# C4B63_32g221, Putative Glycerophosphoryl diester phosphodiesterase family in Trypanosoma cruzi

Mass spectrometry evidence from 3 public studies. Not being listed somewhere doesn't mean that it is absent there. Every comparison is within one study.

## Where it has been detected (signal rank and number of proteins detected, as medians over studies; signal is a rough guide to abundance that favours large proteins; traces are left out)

cultured cells (Trypanosoma cruzi with Rattus norvegicus)  no. 980 of 3100 (1 study)
cultured cells  no. 1000 of 3200 (1 study)
trypomastigotes  no. 890 of 2300 (1 study)

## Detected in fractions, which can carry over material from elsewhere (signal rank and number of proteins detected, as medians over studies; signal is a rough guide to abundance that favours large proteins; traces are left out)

cultured cells, soluble fraction  no. 580 of 2000 (1 study)

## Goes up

metacyclic trypomastigotes vs epimastigotes — Trypanosoma cruzi Sylvio X10 metacyclic trypomastigotes purified from culture vs Trypanosoma cruzi Sylvio X10 epimastigotes from axenic culture — 2.1× (n=4)